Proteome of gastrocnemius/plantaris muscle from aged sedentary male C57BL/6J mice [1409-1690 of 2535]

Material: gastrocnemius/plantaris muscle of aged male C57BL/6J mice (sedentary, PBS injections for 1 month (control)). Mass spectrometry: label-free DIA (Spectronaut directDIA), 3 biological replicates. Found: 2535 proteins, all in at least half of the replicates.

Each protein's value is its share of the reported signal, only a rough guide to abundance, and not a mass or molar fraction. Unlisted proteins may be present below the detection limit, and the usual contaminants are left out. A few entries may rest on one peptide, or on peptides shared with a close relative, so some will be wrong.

Gene,Protein name,Amount (ppm),Detected in
Mfap4,Microfibril-associated glycoprotein 4,20,3/3
Eif3l,Eukaryotic translation initiation factor 3 subunit L,20,3/3
Slc41a3,Solute carrier family 41 member 3,20,3/3
Bzw1,eIF5-mimic protein 2,20,3/3
Ucp3,Putative mitochondrial transporter UCP3,20,3/3
Afg3l2,Mitochondrial inner membrane m-AAA protease component AFG3L2,20,3/3
Ptpn11,Tyrosine-protein phosphatase non-receptor type 11,20,3/3
G3bp1,Ras GTPase-activating protein-binding protein 1,20,3/3
Plin1,Perilipin-1,20,3/3
Aprt,Adenine phosphoribosyltransferase,20,3/3
Gpc1,Glypican-1,20,3/3
Me3,"NADP-dependent malic enzyme, mitochondrial",20,3/3
Hsdl1,Inactive hydroxysteroid dehydrogenase-like protein 1,20,3/3
Lactb2,Endoribonuclease LACTB2,20,3/3
Mapre1,Microtubule-associated protein RP/EB family member 1,20,3/3
Timm50,Mitochondrial import inner membrane translocase subunit TIM50,20,3/3
Bcap31,B-cell receptor-associated protein 31,20,3/3
Tmx3,Protein disulfide-isomerase TMX3,20,3/3
Emc2,ER membrane protein complex subunit 2,20,3/3
Ptges3,Prostaglandin E synthase 3,20,3/3
Ewsr1,RNA-binding protein EWS,20,3/3
Rab12,Ras-related protein Rab-12,20,3/3
Ctps1,CTP synthase 1,20,3/3
Vwa5a,von Willebrand factor A domain-containing protein 5A,20,3/3
Plpp3,Phospholipid phosphatase 3,20,3/3
Pank4,4'-phosphopantetheine phosphatase,20,3/3
Tsn,Translin,20,3/3
Acox1,Peroxisomal acyl-coenzyme A oxidase 1,20,3/3
Rbm3,RNA-binding protein 3,20,3/3
Magt1,Dolichyl-diphosphooligosaccharide--protein glycosyltransferase subunit MAGT1,20,3/3
Lancl2,LanC-like protein 2,20,3/3
Srsf7,Serine/arginine-rich splicing factor 7,20,3/3
P01786,Ig heavy chain V region MOPC 47A,19,3/3
Htra2,"Serine protease HTRA2, mitochondrial",19,3/3
Ktn1,Kinectin,19,3/3
Twf2,Twinfilin-2,19,3/3
Emc1,ER membrane protein complex subunit 1,19,3/3
Eif1,Eukaryotic translation initiation factor 1,19,3/3
Ociad1,OCIA domain-containing protein 1,19,3/3
Nudt16,U8 snoRNA-decapping enzyme,19,3/3
Dnajb11,DnaJ homolog subfamily B member 11,19,3/3
Prph,Peripherin,19,3/3
Tpd52l2,Tumor protein D54,19,3/3
Mars1,"Methionine--tRNA ligase, cytoplasmic",19,3/3
Ddx1,ATP-dependent RNA helicase DDX1,19,3/3
Septin2,Septin-2,19,3/3
Hnrnpdl,Heterogeneous nuclear ribonucleoprotein D-like,19,3/3
Isca2,"Iron-sulfur cluster assembly 2 homolog, mitochondrial",19,3/3
Cav3,Caveolin-3,19,3/3
Tiprl,TIP41-like protein,19,3/3
Atp6v1b2,"V-type proton ATPase subunit B, brain isoform",19,3/3
Gfm2,"Ribosome-releasing factor 2, mitochondrial",19,3/3
Arpc2,Actin-related protein 2/3 complex subunit 2,19,3/3
Eif5b,Eukaryotic translation initiation factor 5B,19,3/3
Acacb,Acetyl-CoA carboxylase 2,19,3/3
Pin4,Peptidyl-prolyl cis-trans isomerase NIMA-interacting 4,19,3/3
Pdia4,Protein disulfide-isomerase A4,19,3/3
Snf8,Vacuolar-sorting protein SNF8,19,3/3
Snd1,Staphylococcal nuclease domain-containing protein 1,19,3/3
Kcna7,Potassium voltage-gated channel subfamily A member 7,19,3/3
Nenf,Neudesin,19,3/3
Kcna1,Potassium voltage-gated channel subfamily A member 1,19,2/3
Gfer,FAD-linked sulfhydryl oxidase ALR,19,3/3
Csnk2a1,Casein kinase II subunit alpha,19,3/3
Ipo7,Importin-7,19,3/3
Esyt1,Extended synaptotagmin-1,19,3/3
Sqstm1,Sequestosome-1,19,3/3
Bcam,Basal cell adhesion molecule,19,3/3
Sec23a,Protein transport protein Sec23A,19,3/3
Mlycd,"Malonyl-CoA decarboxylase, mitochondrial",18,3/3
Psmc6,26S proteasome regulatory subunit 10B,18,3/3
Mtarc2,Mitochondrial amidoxime reducing component 2,18,3/3
Phospho1,Phosphoethanolamine/phosphocholine phosphatase,18,3/3
Gnb1,Guanine nucleotide-binding protein G(I)/G(S)/G(T) subunit beta-1,18,3/3
Abhd14b,Putative protein-lysine deacylase ABHD14B,18,3/3
Gna11,Guanine nucleotide-binding protein subunit alpha-11,18,3/3
Tst,Thiosulfate sulfurtransferase,18,3/3
Emc3,ER membrane protein complex subunit 3,18,3/3
Strap,Serine-threonine kinase receptor-associated protein,18,3/3
Tspan8,Tetraspanin-8,18,2/3
Hikeshi,Protein Hikeshi,18,3/3
Cpped1,Serine/threonine-protein phosphatase CPPED1,18,3/3
Uso1,General vesicular transport factor p115,18,3/3
Dync1i2,Cytoplasmic dynein 1 intermediate chain 2,18,3/3
Pdk1,"[Pyruvate dehydrogenase (acetyl-transferring)] kinase isozyme 1, mitochondrial",18,3/3
Vtn,Vitronectin,18,3/3
Ssr1,Translocon-associated protein subunit alpha,18,3/3
Steap4,Metalloreductase STEAP4,18,3/3
Atp2b1,Plasma membrane calcium-transporting ATPase 1,18,3/3
Abcf2,ATP-binding cassette sub-family F member 2,18,3/3
Scn4b,Sodium channel regulatory subunit beta-4,18,3/3
Prkab2,5'-AMP-activated protein kinase subunit beta-2,18,3/3
P06330,Ig heavy chain V region AC38 205.12,18,3/3
Sec61a2,Protein transport protein Sec61 subunit alpha isoform 2,18,3/3
Psmb3,Proteasome subunit beta type-3,18,3/3
Mrps23,Small ribosomal subunit protein mS23,18,3/3
Kyat3,Kynurenine--oxoglutarate transaminase 3,18,3/3
Ccdc134,Coiled-coil domain-containing protein 134,18,3/3
Stk26/Stk24,Serine/threonine-protein kinase 26,18,2/3
Myadm,Myeloid-associated differentiation marker,18,3/3
Chchd7,Coiled-coil-helix-coiled-coil-helix domain-containing protein 7,18,3/3
Nefh,Neurofilament heavy polypeptide,18,3/3
Afg2a/Katnal2,ATPase family gene 2 protein homolog A,18,3/3
Copa,Coatomer subunit alpha,18,3/3
Amd2/Amd1,S-adenosylmethionine decarboxylase proenzyme 2,18,3/3
Plcd4,"1-phosphatidylinositol 4,5-bisphosphate phosphodiesterase delta-4",18,3/3
Clu,Clusterin,18,3/3
Cfd,Complement factor D,18,3/3
Tinagl1,Tubulointerstitial nephritis antigen-like,18,3/3
Vps4b,Vacuolar protein sorting-associated protein 4B,18,3/3
Tmem143,Transmembrane protein 143,18,3/3
H6pd,GDH/6PGL endoplasmic bifunctional protein,18,3/3
Slc16a1,Monocarboxylate transporter 1,18,3/3
Palld,Palladin,18,3/3
Pon2,Serum paraoxonase/arylesterase 2,18,3/3
Dcun1d2,DCN1-like protein 2,18,3/3
Adprhl1,Inactive ADP-ribosyltransferase ARH2,18,3/3
Gstt1,Glutathione S-transferase theta-1,17,3/3
Cfb,Complement factor B,17,3/3
Col5a2,Collagen alpha-2(V) chain,17,2/3
Serpine2,Glia-derived nexin,17,3/3
Skic3,Superkiller complex protein 3,17,3/3
Dnase1l1,Deoxyribonuclease-1-like 1,17,3/3
Hnrnpm,Heterogeneous nuclear ribonucleoprotein M,17,3/3
Tmem256,Transmembrane protein 256,17,3/3
Scarb2,Lysosome membrane protein 2,17,3/3
Set,Protein SET,17,3/3
Serpinh1,Serpin H1,17,3/3
Sec22b,Vesicle-trafficking protein SEC22b,17,3/3
Mrpl9,Large ribosomal subunit protein bL9m,17,3/3
Psmd14,26S proteasome non-ATPase regulatory subunit 14,17,3/3
Mtatp6,ATP synthase F(0) complex subunit a,17,2/3
Mcam,Cell surface glycoprotein MUC18,17,3/3
Epb41l2,Band 4.1-like protein 2,17,3/3
Rpl23,Large ribosomal subunit protein uL14,17,3/3
Coro1b,Coronin-1B,17,3/3
Lzic,Protein LZIC,17,3/3
Mpst,3-mercaptopyruvate sulfurtransferase,17,3/3
Fkbp5,Peptidyl-prolyl cis-trans isomerase FKBP5,17,3/3
Acp6,Lysophosphatidic acid phosphatase type 6,17,3/3
Por,NADPH--cytochrome P450 reductase,17,3/3
S100a4,Protein S100-A4,17,3/3
Pdcd6,Programmed cell death protein 6,17,3/3
Ehbp1l1,EH domain-binding protein 1-like protein 1,17,3/3
Rps29,Small ribosomal subunit protein uS14,17,3/3
Ppp5c,Serine/threonine-protein phosphatase 5,17,3/3
Adprh,ADP-ribosylhydrolase ARH1,17,3/3
Eif5,Eukaryotic translation initiation factor 5,17,3/3
Fabp5,Fatty acid-binding protein 5,17,2/3
Chchd2,Coiled-coil-helix-coiled-coil-helix domain-containing protein 2,17,3/3
Cops2,COP9 signalosome complex subunit 2,17,3/3
Cope,Coatomer subunit epsilon,17,3/3
Cacybp,Calcyclin-binding protein,17,3/3
Ganab,Neutral alpha-glucosidase AB,17,3/3
Prmt5,Protein arginine N-methyltransferase 5,17,3/3
Aldh5a1,"Succinate-semialdehyde dehydrogenase, mitochondrial",17,3/3
Pgrmc2,Membrane-associated progesterone receptor component 2,17,3/3
Faf1,FAS-associated factor 1,17,3/3
Gsk3b,Glycogen synthase kinase-3 beta,17,3/3
Hsdl2,Hydroxysteroid dehydrogenase-like protein 2,17,3/3
Dstn,Destrin,17,3/3
Vta1,Vacuolar protein sorting-associated protein VTA1 homolog,17,3/3
Aup1,Lipid droplet-regulating VLDL assembly factor AUP1,17,3/3
Eif3f,Eukaryotic translation initiation factor 3 subunit F,17,3/3
Npepl1,Probable aminopeptidase NPEPL1,17,3/3
Slc44a2,Choline transporter-like protein 2,17,3/3
H2-D1,"H-2 class I histocompatibility antigen, D-B alpha chain",17,3/3
Hdhd5,Haloacid dehalogenase-like hydrolase domain-containing 5,17,3/3
Eif1ax,"Eukaryotic translation initiation factor 1A, X-chromosomal",17,3/3
Kpna4,Importin subunit alpha-3,17,3/3
Slc12a2,Solute carrier family 12 member 2,17,3/3
Pdcd5,Programmed cell death protein 5,17,3/3
Cops8,COP9 signalosome complex subunit 8,16,3/3
H1-5,Histone H1.5,16,2/3
Gmfb,Glia maturation factor beta,16,3/3
Sirt5,"NAD-dependent protein deacylase sirtuin-5, mitochondrial",16,3/3
Rpl36a,Large ribosomal subunit protein eL42,16,2/3
Ndufaf4,NADH dehydrogenase [ubiquinone] 1 alpha subcomplex assembly factor 4,16,3/3
Napa,Alpha-soluble NSF attachment protein,16,3/3
Lamp1,Lysosome-associated membrane glycoprotein 1,16,3/3
Flad1,FAD synthase,16,3/3
Ak3,"GTP:AMP phosphotransferase AK3, mitochondrial",16,3/3
Nceh1,Neutral cholesterol ester hydrolase 1,16,3/3
Gde1,Glycerophosphodiester phosphodiesterase 1,16,3/3
Hp1bp3,Heterochromatin protein 1-binding protein 3,16,3/3
Phykpl,5-phosphohydroxy-L-lysine phospho-lyase,16,3/3
Ap2m1,AP-2 complex subunit mu,16,3/3
Dctn1,Dynactin subunit 1,16,3/3
Tbcb,Tubulin-folding cofactor B,16,3/3
Pla2g7,Platelet-activating factor acetylhydrolase,16,3/3
Rps6ka3,Ribosomal protein S6 kinase alpha-3,16,3/3
Abcf1,ATP-binding cassette sub-family F member 1,16,3/3
Uap1l1,UDP-N-acetylhexosamine pyrophosphorylase-like protein 1,16,3/3
Grpel1,"GrpE protein homolog 1, mitochondrial",16,3/3
Ttll12,Tubulin--tyrosine ligase-like protein 12,16,3/3
Ecpas,Proteasome adapter and scaffold protein ECM29,16,3/3
Pgam5,"Serine/threonine-protein phosphatase PGAM5, mitochondrial",16,3/3
Hint3,Adenosine 5'-monophosphoramidase HINT3,16,3/3
Txndc12,Thioredoxin domain-containing protein 12,16,3/3
Lpcat3,Lysophospholipid acyltransferase 5,16,3/3
Homer1,Homer protein homolog 1,16,3/3
Purb,Transcriptional regulator protein Pur-beta,16,3/3
Ppp3r1,Calcineurin subunit B type 1,16,3/3
Golt1b,Vesicle transport protein GOT1B,16,3/3
Nlrx1,NLR family member X1,16,3/3
Lrpap1,Alpha-2-macroglobulin receptor-associated protein,16,3/3
Mpdu1,Mannose-P-dolichol utilization defect 1 protein,16,3/3
Gamt,Guanidinoacetate N-methyltransferase,16,3/3
Samhd1,Deoxynucleoside triphosphate triphosphohydrolase SAMHD1,16,3/3
Cluh,Clustered mitochondria protein homolog,16,3/3
Eif4g2,Eukaryotic translation initiation factor 4 gamma 2,16,3/3
Mtx2,Metaxin-2,16,3/3
Asb2,Ankyrin repeat and SOCS box protein 2,16,3/3
Strn3,Striatin-3,16,3/3
Flnb,Filamin-B,16,3/3
Dnm2,Dynamin-2,15,3/3
Atp5pf,"ATP synthase peripheral stalk subunit F6, mitochondrial",15,3/3
Serpinf2,Alpha-2-antiplasmin,15,3/3
Ggct,Gamma-glutamylcyclotransferase,15,3/3
Septin11,Septin-11,15,3/3
Stat5b,Signal transducer and activator of transcription 5B,15,3/3
Adi1,Acireductone dioxygenase,15,3/3
Prnp,Major prion protein,15,3/3
Tomm40,Mitochondrial import receptor subunit TOM40 homolog,15,3/3
Tmem161a,Transmembrane protein 161A,15,2/3
Dhrs7b,Dehydrogenase/reductase SDR family member 7B,15,3/3
Pdxk,Pyridoxal kinase,15,3/3
Ube2g2,Ubiquitin-conjugating enzyme E2 G2,15,3/3
Usp4,Ubiquitin carboxyl-terminal hydrolase 4,15,3/3
Csde1,Cold shock domain-containing protein E1,15,3/3
Hectd1,E3 ubiquitin-protein ligase HECTD1,15,3/3
Capza1,F-actin-capping protein subunit alpha-1,15,3/3
Strip2,Striatin-interacting proteins 2,15,2/3
Crot,Peroxisomal carnitine O-octanoyltransferase,15,3/3
Bles03,UPF0696 protein C11orf68 homolog,15,3/3
Gnai2,Guanine nucleotide-binding protein G(i) subunit alpha-2,15,3/3
Lamtor3,Ragulator complex protein LAMTOR3,15,3/3
Arid1a,AT-rich interactive domain-containing protein 1A,15,2/3
Add1,Alpha-adducin,15,3/3
Ndufaf3,NADH dehydrogenase [ubiquinone] 1 alpha subcomplex assembly factor 3,15,3/3
Tnnc1,"Troponin C, slow skeletal and cardiac muscles",15,3/3
Plaat3,Phospholipase A and acyltransferase 3,15,3/3
Col4a1,Collagen alpha-1(IV) chain,15,3/3
Lin7c/Lin7a,Protein lin-7 homolog C,15,3/3
Dnajc11,DnaJ homolog subfamily C member 11,15,3/3
Dmac2l,"ATP synthase subunit s, mitochondrial",15,3/3
Ptges2,Prostaglandin E synthase 2,15,3/3
Mrpl4,Large ribosomal subunit protein uL4m,15,3/3
Mix23,Protein MIX23,15,3/3
Pfdn2,Prefoldin subunit 2,15,3/3
Ap2b1,AP-2 complex subunit beta,15,3/3
Rbmxl1,"RNA binding motif protein, X-linked-like-1",15,3/3
Apip,Methylthioribulose-1-phosphate dehydratase,15,3/3
Nxn,Nucleoredoxin,15,3/3
Hnrnpul2,Heterogeneous nuclear ribonucleoprotein U-like protein 2,15,3/3
Sh3bgrl,Adapter Sh3bgrl,15,3/3
Usp9x,Ubiquitin carboxyl-terminal hydrolase 9X,15,3/3
Lrrc47,Leucine-rich repeat-containing protein 47,15,3/3
Ap2a1,AP-2 complex subunit alpha-1,15,3/3
Trim54,Tripartite motif-containing protein 54,15,3/3
Stt3b,Dolichyl-diphosphooligosaccharide--protein glycosyltransferase subunit STT3B,15,3/3
Coq6,"Ubiquinone biosynthesis monooxygenase COQ6, mitochondrial",15,3/3
Lbr,Delta(14)-sterol reductase LBR,14,3/3
Sorbs3,Vinexin,14,3/3
Lamtor1,Ragulator complex protein LAMTOR1,14,3/3
Trappc3,Trafficking protein particle complex subunit 3,14,3/3
Abcc9,ATP-binding cassette sub-family C member 9,14,3/3
Mrps22,Small ribosomal subunit protein mS22,14,3/3
Sync,Syncoilin,14,3/3
Rdh14,Retinol dehydrogenase 14,14,3/3
Khsrp,Far upstream element-binding protein 2,14,3/3
Nudc,Nuclear migration protein nudC,14,3/3
Usp47,Ubiquitin carboxyl-terminal hydrolase 47,14,3/3
Sec24a,Protein transport protein Sec24A,14,3/3
Mcee,"Methylmalonyl-CoA epimerase, mitochondrial",14,3/3
Eri3,ERI1 exoribonuclease 3,14,2/3
Mrpl37,Large ribosomal subunit protein mL37,14,3/3
Ccnk,Cyclin-K,14,3/3
Nek9,Serine/threonine-protein kinase Nek9,14,3/3
Igkc,Immunoglobulin kappa constant,14,3/3
Rras2,Ras-related protein R-Ras2,14,3/3
Mia3,Transport and Golgi organization protein 1 homolog,14,2/3